**Tmem9 – Tmem9 protein in Rattus norvegicus**

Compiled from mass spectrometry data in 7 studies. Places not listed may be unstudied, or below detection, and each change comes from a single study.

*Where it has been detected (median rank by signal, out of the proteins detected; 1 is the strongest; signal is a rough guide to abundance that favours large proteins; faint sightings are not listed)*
* blood — #680 of 1400 (1 study)
* kidney tubules — #2600 of 5900 (1 study)
* cultured neuronal cells — #3700 of 6300 (1 study)
* primitive heart tube — #4100 of 7100 (1 study)
* heart primordium — #4800 of 7200 (1 study)
* INS-1E cells — #6100 of 10000 (1 study)

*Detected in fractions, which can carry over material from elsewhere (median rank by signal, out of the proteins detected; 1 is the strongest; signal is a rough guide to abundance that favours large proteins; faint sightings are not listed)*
* brain, synaptic vesicles — #700 of 3200 (1 study)

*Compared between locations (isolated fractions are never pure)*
* synaptic vesicle fraction vs synaptosome fraction, in Rattus norvegicus brain: 28-fold higher (n=3)
* membrane fraction vs total lysate, in Rattus norvegicus INS-1E cells: 1.6-fold higher (n=3)